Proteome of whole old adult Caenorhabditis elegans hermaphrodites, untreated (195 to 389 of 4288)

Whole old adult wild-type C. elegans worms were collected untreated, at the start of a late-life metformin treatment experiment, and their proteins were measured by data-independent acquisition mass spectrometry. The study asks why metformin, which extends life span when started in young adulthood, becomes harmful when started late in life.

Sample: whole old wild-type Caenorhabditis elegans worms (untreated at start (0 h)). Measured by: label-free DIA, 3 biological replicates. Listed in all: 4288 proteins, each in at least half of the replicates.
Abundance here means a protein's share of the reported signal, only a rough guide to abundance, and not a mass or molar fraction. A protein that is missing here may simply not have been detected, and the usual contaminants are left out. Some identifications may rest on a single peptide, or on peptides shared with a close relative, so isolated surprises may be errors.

| symbol | protein | abundance (%) |
| --- | --- | --- |
| nex-3 | Annexin | 0.095 |
| rpl-36 | Large ribosomal subunit protein eL36 | 0.095 |
| CELE_T02G5.7 | Acetyl-CoA C-acetyltransferase | 0.094 |
| ech-6 | Probable enoyl-CoA hydratase, mitochondrial | 0.094 |
| pqn-22 | Zasp-like motif domain-containing protein | 0.094 |
| fkb-2 | peptidylprolyl isomerase | 0.094 |
| acer-1 | Acetyl-CoA hydrolase | 0.093 |
| rpl-10L | Large ribosomal subunit protein uL16 | 0.092 |
| CELE_T13F3.6 | T20D4.11-like domain-containing protein | 0.092 |
| CELE_ZK813.3 | FIP (Fungus-Induced Protein) Related | 0.092 |
| myo-5 | MYOsin heavy chain structural genes | 0.091 |
| rpl-34 | Large ribosomal subunit protein eL34 | 0.091 |
| rps-6 | Small ribosomal subunit protein eS6 | 0.089 |
| rps-7 | Small ribosomal subunit protein eS7 | 0.089 |
| CELE_Y22D7AL.10 | 10 kDa heat shock protein, mitochondrial | 0.089 |
| C07D8.6 | NADP-dependent oxidoreductase domain-containing protein | 0.089 |
| cpi-2 | Cystatin cpi-2 | 0.088 |
| ttr-47 | Transthyretin-like family protein | 0.087 |
| T19H12.2 | Acidic leucine-rich nuclear phosphoprotein 32-related protein 2 | 0.087 |
| gdh-1 | Glutamate dehydrogenase | 0.087 |
| rplp-2.2 | Large ribosomal subunit protein P2 | 0.086 |
| icl-1 | Bifunctional glyoxylate cycle protein | 0.086 |
| rpl-27 | Large ribosomal subunit protein eL27 | 0.086 |
| rps-26 | Small ribosomal subunit protein eS26 | 0.085 |
| cyn-5 | Peptidyl-prolyl cis-trans isomerase 5 | 0.085 |
| iff-1 | Eukaryotic translation initiation factor 5A-1 | 0.085 |
| rpl-35 | Large ribosomal subunit protein uL29 | 0.085 |
| npp-1 | Nucleoporin Nup54 alpha-helical domain-containing protein | 0.083 |
| his-74 | Histone H3.3-like type 2 | 0.083 |
| pck-2 | Phosphoenolpyruvate carboxykinase [GTP] | 0.083 |
| rpl-30 | Large ribosomal subunit protein eL30 | 0.082 |
| asp-6 | Aspartic protease 6 | 0.082 |
| pmt-2 | Phosphoethanolamine N-methyltransferase 2 | 0.082 |
| lec-5 | Galectin | 0.081 |
| pdi-2 | Protein disulfide-isomerase 2 | 0.081 |
| rpl-3 | Large ribosomal subunit protein uL3 | 0.081 |
| ketn-1 | Kettin homolog | 0.08 |
| rpl-10a | Large ribosomal subunit protein uL1 | 0.08 |
| kola-4 | VWFA domain-containing protein | 0.08 |
| rpl-15 | Large ribosomal subunit protein eL15 | 0.079 |
| tsn-1 | Staphylococcal nuclease domain-containing protein 1 | 0.079 |
| cox-6A | Cytochrome c oxidase subunit 6A, mitochondrial | 0.078 |
| cht-3 | Chitinase-like protein C25A8.4 | 0.078 |
| C17F4.7 | MD-2-related lipid-recognition domain-containing protein | 0.078 |
| iff-2 | Eukaryotic translation initiation factor 5A-2 | 0.077 |
| mel-32 | Serine hydroxymethyltransferase | 0.077 |
| lbp-6 | Fatty acid-binding protein homolog 6 | 0.077 |
| atp-4 | ATP synthase-coupling factor 6, mitochondrial | 0.077 |
| idha-1 | Probable isocitrate dehydrogenase [NAD] subunit alpha, mitochondrial | 0.076 |
| ifa-4 | Intermediate filament protein ifa-4 | 0.076 |
| csq-1 | Calsequestrin | 0.076 |
| car-1 | Protein LSM14 homolog car-1 | 0.076 |
| tba-6 | Tubulin alpha chain | 0.076 |
| hmg-1.1 | HMG box domain-containing protein | 0.075 |
| fln-1 | Calponin-homology (CH) domain-containing protein | 0.075 |
| tpi-1 | Triosephosphate isomerase | 0.074 |
| CELE_E04F6.9 | Periplasmic protein | 0.073 |
| ifa-3 | Intermediate filament protein ifa-3 | 0.073 |
| rpl-35A | Large ribosomal subunit protein eL33 | 0.073 |
| ftt-2 | 14-3-3-like protein 2 | 0.073 |
| rpl-24 | Large ribosomal subunit protein eL24 | 0.072 |
| unc-52 | Basement membrane proteoglycan | 0.071 |
| sams-3 | Probable S-adenosylmethionine synthase 3 | 0.071 |
| lfi-1 | Rootletin-like coiled-coil domain-containing protein | 0.071 |
| lap-2 | Putative aminopeptidase W07G4.4 | 0.071 |
| ttr-6 | Transthyretin-like family protein | 0.07 |
| rps-13 | Small ribosomal subunit protein uS15 | 0.07 |
| got-2.2 | Aspartate aminotransferase | 0.07 |
| pyp-1 | Inorganic pyrophosphatase 1 | 0.07 |
| tat-5 | Probable phospholipid-transporting ATPase tat-5 | 0.069 |
| rpl-38 | Large ribosomal subunit protein eL38 | 0.069 |
| rps-11 | Small ribosomal subunit protein uS17 | 0.068 |
| rpl-19 | Large ribosomal subunit protein eL19 | 0.068 |
| inf-1 | Eukaryotic initiation factor 4A | 0.067 |
| unc-22 | Twitchin | 0.067 |
| dld-1 | Dihydrolipoyl dehydrogenase, mitochondrial | 0.067 |
| rpl-12 | Large ribosomal subunit protein uL11 | 0.066 |
| aldo-1 | Fructose-bisphosphate aldolase 1 | 0.066 |
| hsp-6 | Heat shock protein hsp-6 | 0.065 |
| ifa-1 | Intermediate filament protein ifa-1 | 0.065 |
| rps-15 | Small ribosomal subunit protein uS19 | 0.065 |
| cey-2 | CSD domain-containing protein | 0.065 |
| asp-1 | Aspartic protease 1 | 0.064 |
| act-2 | Actin-2 | 0.064 |
| ttr-48 | Transthyretin-like family protein | 0.064 |
| cgh-1 | ATP-dependent RNA helicase cgh-1 | 0.064 |
| cyn-3 | Peptidyl-prolyl cis-trans isomerase 3 | 0.064 |
| ard-1 | 3-hydroxyacyl-CoA dehydrogenase type-2 | 0.063 |
| C44B7.5 | Uncharacterized protein C44B7.5 | 0.063 |
| CELE_K12C11.1 | Xaa-Pro dipeptidase | 0.063 |
| rps-23 | Small ribosomal subunit protein uS12 | 0.063 |
| ndx-6 | Putative nudix hydrolase 6 | 0.063 |
| tkt-1 | transketolase | 0.062 |
| eat-6 | Sodium/potassium-transporting ATPase subunit alpha | 0.062 |
| rpl-11.1 | Large ribosomal subunit protein uL5A | 0.062 |
| pyk-1 | Pyruvate kinase | 0.061 |
| pcn-1 | Proliferating cell nuclear antigen | 0.06 |
| CELE_R13H4.2 | Uncharacterized protein | 0.06 |
| rpl-31 | Large ribosomal subunit protein eL31 | 0.06 |
| CELE_Y57G11B.5 | DUF19 domain-containing protein | 0.06 |
| cox-6b | Cytochrome oxidase c subunit VIb | 0.059 |
| dlat-1 | Dihydrolipoyllysine-residue acetyltransferase component of pyruvate dehydrogenase complex, mitochondrial | 0.058 |
| hsp-43 | SHSP domain-containing protein | 0.058 |
| pud-1.2 | Up-regulated in Daf-2 domain-containing protein | 0.058 |
| hsp-25 | SHSP domain-containing protein | 0.058 |
| atp-3 | Oligomycin sensitivity conferral protein | 0.057 |
| smo-1 | Small ubiquitin-related modifier | 0.057 |
| gln-3 | Glutamine synthetase | 0.057 |
| daf-41 | Co-chaperone protein daf-41 | 0.056 |
| dod-19 | IgGFc_binding domain-containing protein | 0.056 |
| adk-1 | Adenosine kinase | 0.056 |
| gdi-1 | Rab GDP dissociation inhibitor | 0.056 |
| CELE_R06C1.4 | RRM domain-containing protein | 0.056 |
| ben-1 | Tubulin beta chain | 0.056 |
| rsp-3 | Probable splicing factor, arginine/serine-rich 3 | 0.055 |
| hex-1 | Beta-hexosaminidase A | 0.055 |
| asb-2 | ATP synthase F(0) complex subunit B2, mitochondrial | 0.055 |
| mua-6 | Intermediate filament protein ifa-2 | 0.055 |
| hrg-11.3 | C-type LECtin | 0.055 |
| pdhb-1 | Pyruvate dehydrogenase E1 component subunit beta, mitochondrial | 0.055 |
| C30G12.2 | DeHydrogenases, Short chain | 0.055 |
| pud-2.1 | Up-regulated in Daf-2 domain-containing protein | 0.055 |
| cox-4 | Cytochrome c oxidase subunit 4 | 0.054 |
| Y45F10C.4 | UPF0375 protein Y45F10C.4 | 0.054 |
| vig-1 | Hyaluronan/mRNA-binding protein domain-containing protein | 0.054 |
| idh-1 | Isocitrate dehydrogenase [NADP] | 0.054 |
| cmd-1 | Calmodulin | 0.054 |
| snu-13 | Small nuclear ribonucleoprotein associated homolog 13 | 0.054 |
| irg-7 | Protein irg-7 | 0.054 |
| vha-15 | Probable V-type proton ATPase subunit H 2 | 0.053 |
| ule-1 | Chitin-binding type-2 domain-containing protein | 0.053 |
| rpl-28 | Large ribosomal subunit protein eL28 | 0.053 |
| pes-9 | Peptidase M20 dimerisation domain-containing protein | 0.053 |
| lec-8 | Probable galaptin lec-8 | 0.053 |
| rpac-40 | DNA-directed RNA polymerases I and III subunit RPAC1 | 0.053 |
| rps-24 | Small ribosomal subunit protein eS24 | 0.053 |
| CELE_T02H6.11 | Cytochrome b-c1 complex subunit 7 | 0.052 |
| kat-1 | Acetyl-CoA acetyltransferase homolog, mitochondrial | 0.052 |
| ltah-1.1 | Aminopeptidase ltah-1.1 | 0.052 |
| CELE_W01F3.2 | Uncharacterized protein | 0.052 |
| pccb-1 | Propionyl-CoA carboxylase beta chain, mitochondrial | 0.052 |
| ttr-5 | Transthyretin-like protein 5 | 0.052 |
| enpl-1 | Endoplasmin homolog | 0.052 |
| gtbp-1 | Ras GTPase-activating protein-binding protein gtbp-1 | 0.051 |
| vha-10 | Probable V-type proton ATPase subunit G | 0.051 |
| myo-1 | Myosin-1 | 0.051 |
| pygl-1 | Alpha-1,4 glucan phosphorylase | 0.051 |
| vha-16 | V-type proton ATPase subunit | 0.051 |
| F27D4.1 | Probable electron transfer flavoprotein subunit alpha, mitochondrial | 0.051 |
| rpl-32 | 60S ribosomal protein L32 | 0.05 |
| pas-4 | Proteasome subunit alpha type-7 | 0.05 |
| rpl-17 | Large ribosomal subunit protein uL22 | 0.05 |
| eef-1B.1 | Probable elongation factor 1-beta/1-delta 1 | 0.05 |
| mec-12 | Tubulin alpha-3 chain | 0.049 |
| tba-7 | Tubulin alpha chain | 0.049 |
| sca-1 | Calcium-transporting ATPase | 0.049 |
| hip-1 | STI1 domain-containing protein | 0.049 |
| rme-1 | Dynamin-type G domain-containing protein | 0.048 |
| pgk-1 | Probable phosphoglycerate kinase | 0.048 |
| isp-1 | Cytochrome b-c1 complex subunit Rieske, mitochondrial | 0.048 |
| CELE_T23E7.2 | Aggrecan core protein | 0.048 |
| skpo-1 | Peroxidase skpo-1 | 0.048 |
| T23G5.2 | CRAL-TRIO domain-containing protein T23G5.2 | 0.048 |
| CELE_W10C8.5 | arginine kinase | 0.047 |
| trap-1 | Translocon-associated protein subunit alpha | 0.047 |
| spp-14 | Saposin B-type domain-containing protein | 0.047 |
| CELE_W08E12.7 | Peptidase M24 domain-containing protein | 0.047 |
| mup-4 | Transmembrane matrix receptor MUP-4 | 0.047 |
| zig-12 | Ig-like domain-containing protein | 0.046 |
| F33H2.3 | Acidic leucine-rich nuclear phosphoprotein 32-related protein 1 | 0.046 |
| cyn-1 | Peptidyl-prolyl cis-trans isomerase 1 | 0.046 |
| CELE_Y71F9AL.9 | CUE domain-containing protein | 0.046 |
| W09H1.5 | Enoyl-[acyl-carrier-protein] reductase, mitochondrial | 0.046 |
| hrg-10 | DUF833-domain-containing protein | 0.045 |
| CELE_F15E6.3 | Glycine-rich cell wall structural protein | 0.045 |
| pugs-8 | Cystatin domain-containing protein | 0.045 |
| cox-5A | Cytochrome c oxidase subunit 5A, mitochondrial | 0.045 |
| lam-1 | Laminin subunit beta-1 | 0.045 |
| gsr-1 | Glutathione reductase, mitochondrial | 0.045 |
| alh-9 | Putative aldehyde dehydrogenase family 7 member A1 homolog | 0.045 |
| lec-4 | Galectin | 0.045 |
| rpl-26 | Large ribosomal subunit protein uL24 | 0.045 |
| acdh-10 | Probable medium-chain specific acyl-CoA dehydrogenase 10, mitochondrial | 0.045 |
| F53E2.2 | Actin-depolymerizing factor 1, isoforms a/b | 0.044 |
| gst-42 | Probable maleylacetoacetate isomerase | 0.044 |
| xpf-1 | DNA repair endonuclease XPF | 0.044 |
| CELE_F55F10.1 | Midasin | 0.044 |
| cpg-1 | Chondroitin proteoglycan 1 | 0.044 |
| ttn-1 | Titin homolog | 0.044 |
| kdp-1 | KASH (Klarsicht/ANC-1/Syne Homology) Domain Protein | 0.043 |
| oatr-1 | Probable ornithine aminotransferase, mitochondrial | 0.043 |
| F40A3.3 | Phosphatidylethanolamine-binding protein homolog F40A3.3 | 0.043 |
| trap-4 | Translocon-associated protein subunit delta | 0.043 |
| tth-1 | Thymosin beta | 0.043 |
| gmpr-1 | GMP reductase | 0.042 |